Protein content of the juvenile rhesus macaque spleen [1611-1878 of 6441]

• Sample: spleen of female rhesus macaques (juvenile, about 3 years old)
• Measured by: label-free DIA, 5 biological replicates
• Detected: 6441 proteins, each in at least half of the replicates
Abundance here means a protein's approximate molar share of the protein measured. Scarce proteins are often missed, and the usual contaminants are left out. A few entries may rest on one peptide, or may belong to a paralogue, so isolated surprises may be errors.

F7HJF7: 32 ppm; cAMP responsive element binding protein 1 (CREB1) [F6Z7F5]: 32 ppm; Arginine--tRNA ligase, cytoplasmic (EGK_17110) [G7MVU9]: 32 ppm, found in 4 of 5; A0A1D5Q1D2: 31 ppm; Isoleucine--tRNA ligase, mitochondrial (IARS2) [F7CVI4]: 31 ppm; F7F1P8: 31 ppm; CD2 associated protein (CD2AP) [F7ELX5]: 31 ppm; Arachidonate 5-lipoxygenase-activating protein (ALOX5AP) [F7G851]: 31 ppm; Serpin B6 (SERPINB6) [A0A1D5QMN6]: 31 ppm; A0A1D5QLA4: 31 ppm; Tumor necrosis factor alpha-induced protein 8-like protein 1 (TNFAIP8L1) [F7GS55]: 31 ppm; Pantetheinase (VNN1) [F6WUX9]: 31 ppm; Cytochrome c oxidase subunit (EGK_04259) [G7N5T5]: 31 ppm; A0A1D5QTJ0: 31 ppm; A0A1D5R5X7: 31 ppm; Latexin (LXN) [F7C1T0]: 31 ppm; H9YVE1: 31 ppm, found in 4 of 5; Tumor necrosis factor receptor superfamily member 5 (A0A2Z4BXJ8): 31 ppm; Pentatricopeptide repeat-containing protein 2, mitochondrial (PTCD2) [H9F309]: 31 ppm; Leucine-rich melanocyte differentiation-associated protein (LRMDA) [F7F9M1]: 31 ppm; Methyl-CpG-binding protein 2 (MECP2) [F7GKH5]: 31 ppm; ATP-binding cassette sub-family E member 1 (ABCE1) [F7GPG0]: 31 ppm; Tenascin XB (TNXB) [A0A1D5R8K4]: 31 ppm; F6VB85: 31 ppm; Bifunctional phosphoribosylaminoimidazole carboxylase/phosphoribosylaminoimidazole succinocarboxamide synthetase (PAICS) [F7GPV6]: 31 ppm; SUMO-activating enzyme subunit 1 (SAE1) [H9FND3]: 31 ppm; Ubiquitin carboxyl-terminal hydrolase 7 (USP7) [F6S6E3]: 31 ppm; PDGFA associated protein 1 (PDAP1) [F7BKG0]: 31 ppm; Medium-chain acyl-CoA ligase ACSF2, mitochondrial (EGK_08523) [G7NHG6]: 31 ppm; A0A1D5R848: 31 ppm.
Prefoldin subunit 5 (PFDN5) [F7HTC8]: 30 ppm; Deoxyribonuclease-2-alpha (EGK_10180) [G7NLB9]: 30 ppm; A0A1D5R3Z1: 30 ppm; L-gulonate 3-dehydrogenase (CRYL1) [F6S471]: 30 ppm; A0A1D5QMZ6: 30 ppm; Protein transport protein Sec61 subunit gamma (SEC61G) [F7HPN8]: 30 ppm, found in 4 of 5; CD177 molecule (CD177) [F7H098]: 30 ppm; Charged multivesicular body protein 5 (CHMP5) [F6TSB3]: 30 ppm; Eukaryotic translation initiation factor 3 subunit F (EIF3F) [F6V6M4]: 30 ppm; Complement C1q C chain (C1QC) [F7HEL0]: 30 ppm; Amino acid transporter heavy chain SLC3A2 (EGK_06090) [G7NCR8]: 30 ppm; Laminin subunit gamma-1 (EGK_01867) [G7MF40]: 30 ppm; Haloacid dehalogenase-like hydrolase domain-containing protein 2 (HDHD2) [H9EV26]: 30 ppm; A0A1D5R861: 30 ppm, found in 4 of 5; A0A1D5R5M1: 30 ppm; Protein-tyrosine kinase 2-beta (PTK2B) [H9YW07]: 30 ppm; Ras-related and estrogen-regulated growth inhibitor (RERG) [F7BP34]: 30 ppm; Ragulator complex protein LAMTOR3 (LAMTOR3) [G7MTI2]: 30 ppm; Ubiquitin-like protein ISG15 (ISG15) [A0A1D5QQL5]: 30 ppm; Protein AMBP (AMBP) [F6UQI4]: 30 ppm; Amine oxidase (MAOB) [F7D3H3]: 30 ppm; Ig-like domain-containing protein (EGK_21164) [G8F1B6]: 30 ppm; Nuclear transcription factor Y subunit beta (NFYB) [A0A1D5Q0C9]: 30 ppm; Histone-binding protein RBBP7 isoform 2 (RBBP7) [F7GGZ7]: 30 ppm; ADP-sugar pyrophosphatase (NUDT5) [A0A1D5Q9Q5]: 30 ppm; A0A1D5Q0E8: 30 ppm, found in 4 of 5; A0A1D5R3L5: 30 ppm; Ras GTPase-activating protein-binding protein 1 (G3BP1) [F7GTP0]: 30 ppm; Phosphoglucomutase 5 (PGM5) [F7HU87]: 30 ppm; Eukaryotic translation initiation factor 2 subunit 2 (EIF2S2) [H9FCG7]: 30 ppm.
Matrix metalloproteinase-9 (MMP9) [F6W5A7]: 30 ppm; A0A1D5R2C0: 30 ppm; Glycoprotein IX platelet (GP9) [B8XNP5]: 30 ppm; SEC24 homolog C, COPII coat complex component (EGK_19726) [G7N256]: 30 ppm; Rho GTPase activating protein 4 (ARHGAP4) [A0A1D5QKJ9]: 30 ppm; A0A1D5Q3R0: 30 ppm; NEDD8-activating enzyme E1 regulatory subunit (NAE1) [F6RFF8]: 30 ppm; Programmed cell death protein 5 (PDCD5) [F6S8R2]: 30 ppm; Pyruvate kinase (PKLR) [F7FI39]: 30 ppm; A0A1D5Q2M3: 30 ppm; A0A1D5QHI0: 30 ppm; 55 kDa erythrocyte membrane protein (MPP1) [F6W130]: 30 ppm; Tyrosine--tRNA ligase (YARS1) [G7MI96]: 30 ppm; Transcriptional regulator ATRX (ATRX) [F6ZEI1]: 30 ppm; Ubiquitin-conjugating enzyme E2 Z (UBE2Z) [H9F923]: 30 ppm; Transmembrane 9 superfamily member (CHMP4A) [F7EHH2]: 29 ppm; Nucleosome assembly protein 1 like 4 (NAP1L4) [A0A1D5R076]: 29 ppm; 2'-5' oligoadenylate synthase (OAS2) [H9YY09]: 29 ppm; Sidoreflexin (SFXN3) [I0FVF2]: 29 ppm; Cleavage and polyadenylation specificity factor subunit 5 (NUDT21) [G7NPC1]: 29 ppm; Tubulin beta chain (TUBB1) [F6XQ37]: 29 ppm; Ribose-phosphate pyrophosphokinase 1 (PRPS1) [H9FX80]: 29 ppm; Transmembrane emp24 domain-containing protein 10 (TMED10) [A0A1D5R1P2]: 29 ppm; Basophilic leukemia-expressed protein Bles03 (C14H11orf68) [A0A1D5QRN8]: 29 ppm; Mediator complex subunit 22 (MED22) [F6ZIP0]: 29 ppm; 1-phosphatidylinositol 4,5-bisphosphate phosphodiesterase gamma (PLCG2) [F7GH26]: 29 ppm; Dimethylarginine dimethylaminohydrolase 1 (DDAH1) [F7HB67]: 29 ppm; Spectrin beta chain (SPTB) [A0A1D5Q6B2]: 29 ppm; Vesicle-trafficking protein SEC22b (SEC22B) [F7DJM1]: 29 ppm; ADP-ribosylation factor (EGK_11536) [G7ML03]: 29 ppm.
Rho guanine nucleotide exchange factor 7 (ARHGEF7) [F7HJW1]: 29 ppm; 2-iminobutanoate/2-iminopropanoate deaminase (HRSP12) [H9FNK5]: 29 ppm; FYN-binding protein 1 (FYB1) [F7GW10]: 29 ppm; H9H2M7: 29 ppm; Protein Dr1 (FNBP1L) [F7C9G1]: 29 ppm; Density-regulated protein (DENR) [H9G148]: 29 ppm; Fibulin-1 (FBLN1) [F6PLV7]: 29 ppm; Fatty acid synthase (FASN) [F6PYE7]: 29 ppm; Serine/arginine-rich splicing factor 9 (SRSF9) [H9G185]: 29 ppm; Alpha-1-acid glycoprotein (ORM1) [F7H7G9]: 29 ppm; A-kinase anchor protein 12 isoform 1 (AKAP12) [H9G276]: 29 ppm; F6W8L6: 29 ppm; Proto-oncogene vav (VAV1) [G7NMM1]: 29 ppm; Signal transducer and activator of transcription (EGK_08732) [G7NIL0]: 29 ppm; Basement membrane-specific heparan sulfate proteoglycan core protein (HSPG2) [A0A1D5Q2W3]: 29 ppm; F7EGP4: 29 ppm; A0A1D5RD87: 29 ppm; A0A1D5RI42: 29 ppm; Short-chain specific acyl-CoA dehydrogenase, mitochondrial (ACADS) [F6TRA8]: 29 ppm; A0A1D5QKX0: 29 ppm; Nucleosome assembly protein 1-like 1 (LOC706480) [A0A1D5Q8B6]: 29 ppm; F7EEB8: 29 ppm; Reticulon (RTN3) [H9Z0L1]: 29 ppm; Pinin (PNN) [G7MXN2]: 29 ppm; Phenylalanine--tRNA ligase beta subunit (FARSB) [F7D4P2]: 29 ppm; Dynactin subunit 3 (DCTN3) [F7HC42]: 29 ppm; RNA-binding protein FXR1 (FXR1) [F6W8C6]: 28 ppm; Disintegrin and metalloproteinase domain-containing protein 10 (EGK_17531) [G7MXJ7]: 28 ppm; S100 calcium binding protein P (S100P) [F6PWQ7]: 28 ppm; Nuclear factor NF-kappa-B p105 subunit (NFKB1) [F6S0D1]: 28 ppm.
H9ENV5: 28 ppm; Apolipoprotein D (APOD) [F7FST1]: 28 ppm; small monomeric GTPase (RAP1A) [F7GH95]: 28 ppm; 5'(3')-deoxyribonucleotidase, cytosolic type (NT5C) [F7C8U4]: 28 ppm; Serine/threonine-protein kinase 4 (STK4) [A4K2T0]: 28 ppm; A0A1D5RH63: 28 ppm; A0A1D5QJJ6: 28 ppm; HLA class II histocompatibility antigen, DM beta chain (HLA-DMB) [A0A1D5R396]: 28 ppm; CDGSH iron-sulfur domain-containing protein 2 (CISD2) [F6URX4]: 28 ppm; HLA class II histocompatibility antigen, DQ beta 1 chain (HLA-DQB1) [I2CVF3]: 28 ppm; Farnesyl pyrophosphate synthase (FDPS) [F7FI27]: 28 ppm; Surfeit locus protein 4 (SURF4) [F6Z001]: 28 ppm; Dolichol-phosphate mannosyltransferase subunit 1 (DPM1) [F7H498]: 28 ppm; 26S proteasome non-ATPase regulatory subunit 14 (PSMD14) [A0A1D5Q405]: 28 ppm; A0A1D5QG31: 28 ppm; Succinyl-CoA:3-ketoacid-coenzyme A transferase (OXCT1) [F7GQS5]: 28 ppm; LETM1 domain-containing protein 1 isoform 1 (LETMD1) [H9FSK9]: 28 ppm; A0A1D5QMK7: 28 ppm; Protein SCO1 homolog, mitochondrial (SCO1) [F6SYX2]: 28 ppm; Lymphoid enhancer-binding factor 1 (LEF1) [A0A1D5Q829]: 28 ppm; KH domain-containing RNA-binding protein QKI (QKI) [I2CYY5]: 28 ppm; ERO1-like protein alpha (ERO1A) [A0A1D5QIC4]: 28 ppm; Aldose 1-epimerase (GALM) [F7GQT3]: 28 ppm; Histone-lysine N-methyltransferase, H3 lysine-36 specific (NSD1) [F7FC87]: 28 ppm, found in 4 of 5; Proline-serine-threonine phosphatase interacting protein 2 (PSTPIP2) [A0A1D5QEP0]: 28 ppm; Mannose-1-phosphate guanylyltransferase catalytic subunit beta (GMPPB) [F7GRE3]: 28 ppm; Target of myb1 membrane trafficking protein (TOM1) [F6QK45]: 28 ppm; A0A1D5QTK4: 28 ppm; COP9 signalosome complex subunit 8 (COPS8) [A0A1D5Q9S9]: 28 ppm; Vacuolar ATPase assembly integral membrane protein VMA21 (VMA21) [F7FG76]: 28 ppm.
A0A1D5QLH9: 28 ppm; 18S rRNA aminocarboxypropyltransferase (TSR3) [F7HUB5]: 27 ppm; Probable ATP-dependent RNA helicase DDX46 (DDX46) [H9G2L2]: 27 ppm; C-type lectin domain family 3 member B (CLEC3B) [F6T0W5]: 27 ppm; Adipose-secreted signaling protein (ADISSP) [F7HNY8]: 27 ppm; A0A1D5QU61: 27 ppm, found in 4 of 5; Gamma-aminobutyric acid receptor-associated protein-like 2 (GABARAPL2) [F6W1M5]: 27 ppm; F7H7B1: 27 ppm; thioredoxin-dependent peroxiredoxin (PRDX4) [H9ER83]: 27 ppm; Anti-quaternary epitope monoclonal antibody heavy chain (F1D882): 27 ppm; Beta-actin (Q6H2Y0): 27 ppm; Parvin beta (PARVB) [F6Y5A6]: 27 ppm; Protein kinase C delta type (EGK_11560) [G7ML26]: 27 ppm; A0A1D5Q2X5: 27 ppm; Hydroxyacylglutathione hydrolase, mitochondrial (HAGH) [A0A1D5QTM2]: 27 ppm; Rap1 GTPase-GDP dissociation stimulator 1 (RAP1GDS1) [I2CVW3]: 27 ppm; protein-tyrosine-phosphatase (PTPN18) [F6ZZ47]: 27 ppm; Protein kish (TMEM167A) [F6UX17]: 27 ppm; TNFAIP3 interacting protein 3 (TNIP3) [F7GU50]: 27 ppm; A0A1D5QED4: 27 ppm; diphosphoinositol-polyphosphate diphosphatase (NUDT4) [H9EU90]: 27 ppm; Nck-associated protein 1 (NCKAP1) [F7BW72]: 27 ppm; Nipsnap homolog 1 (NIPSNAP1) [H9G114]: 27 ppm; Glutathione hydrolase 5 proenzyme (GGT5) [H9Z2M1]: 27 ppm; Acetyl-CoA acetyltransferase 2 (ACAT2) [F6TAZ6]: 27 ppm; Kinectin isoform a (KTN1) [H9FU99]: 27 ppm; Copper homeostasis protein cutC homolog (EGK_19969) [G7N0W5]: 27 ppm; Ribosomal L1 domain-containing protein 1 (RSL1D1) [A0A1D5QK61]: 27 ppm; NADH dehydrogenase [ubiquinone] 1 alpha subcomplex subunit 12 (NDUFA12) [A0A1D5R6K9]: 27 ppm; G7N5V3: 27 ppm.
Cadherin domain-containing protein (EGK_16946) [G7MV05]: 27 ppm, found in 4 of 5; NADH dehydrogenase [ubiquinone] 1 beta subcomplex subunit 8, mitochondrial (NDUFB8) [F7H444]: 27 ppm; Tetraspanin (CD37) [F6WD12]: 27 ppm; Cell division cycle 5-like protein (CDC5L) [F7BX98]: 27 ppm; Trafficking protein particle complex subunit (TRAPPC3) [A0A1D5Q8B3]: 27 ppm; Cysteine rich secretory protein 3 (CRISP3) [F7FY55]: 27 ppm; Heat shock-related 70 kDa protein 2 (HSPA2) [G7MYA4]: 27 ppm; Serine/threonine-protein kinase N2 (PKN2) [F7C0E0]: 27 ppm; Receptor expression-enhancing protein (REEP5) [F6VJ89]: 26 ppm; Glutathione peroxidase (GPX3) [A0A1D5QUU6]: 26 ppm; Ubiquitin protein ligase E3 component n-recognin 4 (UBR4) [F7H1W6]: 26 ppm; Src substrate cortactin (CTTN) [H9FR13]: 26 ppm; Chromatin modification-related protein MEAF6 (MEAF6) [A0A1D5RDZ0]: 26 ppm; A0A1D5RD22: 26 ppm; Protein transport protein SEC23 (SEC23B) [G7N322]: 26 ppm; AFG3-like protein 2 (EGK_09507) [G7NK86]: 26 ppm; Charged multivesicular body protein 2A (CHMP2A) [F7HNZ9]: 26 ppm; EH domain containing 4 (EHD4) [F7HAE5]: 26 ppm; A0A1D5QRK1: 26 ppm; Elongin-C (ELOC) [G7MZK3]: 26 ppm; Phosphatidylinositol 4,5-bisphosphate 3-kinase catalytic subunit gamma isoform (PIK3CG) [F6W7C8]: 26 ppm; LSM14A mRNA processing body assembly factor (LSM14A) [A0A1D5QA29]: 26 ppm; Twinfilin-1 (TWF1) [A0A1D5QYB1]: 26 ppm; Coatomer subunit epsilon (COPE) [A0A1D5QQ24]: 26 ppm; A0A1D5Q182: 26 ppm; WD40 repeat-containing protein SMU1 (SMU1) [F6WPA8]: 26 ppm; I2CYY2: 26 ppm; small monomeric GTPase (EGK_19765) [G7N293]: 26 ppm; Mitochondrial carrier triple repeat protein 1 (SLC25A51) [F7F3D4]: 26 ppm; Mitochondrial import inner membrane translocase subunit (TIMM9) [F6VUA9]: 26 ppm.
E3 ubiquitin-protein ligase TRIM21 (TRIM21) [F7C1A0]: 26 ppm; Transmembrane emp24 domain-containing protein 9 (TMED9) [F6WAB3]: 26 ppm; A0A1D5QZS0: 26 ppm; LIM and calponin homology domains-containing protein 1 isoform c (LIMCH1) [H9FRK1]: 26 ppm; Tubulin--tyrosine ligase (POLR1B) [F7A8R9]: 26 ppm, found in 4 of 5; H9FN79: 26 ppm; Small ArfGAP2 (SMAP2) [G7MGA8]: 26 ppm; A0A1D5QTJ3: 26 ppm; SWI/SNF related, matrix associated, actin dependent regulator of chromatin, subfamily a, member 2 (SMARCA2) [A0A1D5Q2T8]: 26 ppm; F6W1J6: 26 ppm; Serine-protein kinase ATM (ATM) [F6XCB4]: 26 ppm; Granulysin (GNLY) [H9YYG7]: 26 ppm; G7N397: 26 ppm; Ras GTPase-activating protein 3 (RASA3) [F6SWS4]: 26 ppm; NADPH--cytochrome P450 reductase (POR) [A0A1D5Q4C0]: 25 ppm; Deubiquitinase MYSM1 (MYSM1) [F7A6Y3]: 25 ppm; Serine/threonine-protein phosphatase (PPP1CC) [F7GFT6]: 25 ppm; Paxillin (PXN) [A0A1D5RC46]: 25 ppm; Rabankyrin-5 (ANKFY1) [A0A1D5QTD3]: 25 ppm; Ubiquitin recognition factor in ER associated degradation 1 (UFD1) [F6SHL7]: 25 ppm; VAMP associated protein B and C (VAPB) [F7ATW4]: 25 ppm; Dynamin-1-like protein (DNM1L) [F7GI64]: 25 ppm; E3 UFM1-protein ligase 1 (UFL1) [F7F4F6]: 25 ppm; Mitochondrial import inner membrane translocase subunit (TIMM13) [F6R7Z6]: 25 ppm; Serine/threonine-protein kinase 24 (STK24) [F7H3J5]: 25 ppm; A0A1D5Q7D1: 25 ppm; Coiled-coil domain containing 50 (CCDC50) [F6SPZ0]: 25 ppm; Septin (SEPTIN8) [H9YYL9]: 25 ppm; A0A1D5Q082: 25 ppm; Protein BRICK1 (BRK1) [H9Z3A3]: 25 ppm.
BolA-like protein 2 (BOLA2) [H9F2J9]: 25 ppm; palmitoyl-CoA hydrolase (ACOT4) [A0A1D5RFZ2]: 25 ppm; Phosphatase and actin regulator (PHACTR2) [F7GEF0]: 25 ppm, found in 4 of 5; Methylthioribose-1-phosphate isomerase (MRI1) [G7NLY1]: 25 ppm; Interferon regulatory factor 2 binding protein 2 (IRF2BP2) [H9Z8K7]: 25 ppm; S-methyl-5'-thioadenosine phosphorylase (MTAP) [F6RQL9]: 25 ppm; Serine/threonine-protein phosphatase 2A 55 kDa regulatory subunit B (PPP2R2A) [A0A1D5Q7K8]: 25 ppm; Serine and arginine rich splicing factor 11 (SRSF11) [F6RMA5]: 25 ppm; Armadillo repeat containing 5 (ARMC5) [A0A1D5R1Z5]: 25 ppm; Eukaryotic translation initiation factor 4 gamma 2 (EGK_06487) [G7NDX2]: 25 ppm; Cullin-3 (CUL3) [F6R900]: 25 ppm; Glutathione synthetase (GSS) [F7EMC7]: 25 ppm; Eosinophil peroxidase (EPX) [F7H275]: 25 ppm; Protein phosphatase 1F (PPM1F) [F7GFC1]: 25 ppm; Inosine triphosphate pyrophosphatase (ITPA) [F6QR76]: 25 ppm; Signal transducer and activator of transcription (STAT3) [F7G8G5]: 25 ppm; 28S ribosomal protein S36, mitochondrial (MRPS36) [H9YXX5]: 25 ppm; Mitochondrial antiviral-signaling protein (EGK_02625) [G7N2V5]: 25 ppm; non-specific serine/threonine protein kinase (SLK) [F6PXX8]: 25 ppm; N-myc downstream regulated 1 (NDRG1) [F6SHZ8]: 25 ppm; Heat shock protein 105 kDa (HSPH1) [F6Y7D1]: 25 ppm; Amine oxidase (MAOA) [F7D3I3]: 24 ppm; Sidoreflexin (SFXN1) [F7DBC0]: 24 ppm; Polyadenylate-binding protein (PABPC4) [F6QKA5]: 24 ppm; Coiled-coil domain-containing protein 22 (CCDC22) [G7NR97]: 24 ppm; Family with sequence similarity 98 member B (FAM98B) [A0A1D5Q0V2]: 24 ppm; 26S proteasome non-ATPase regulatory subunit 3 (PSMD3) [F6UFI7]: 24 ppm; Apoptotic chromatin condensation inducer in the nucleus (ACIN1) [A0A1D5QZ94]: 24 ppm.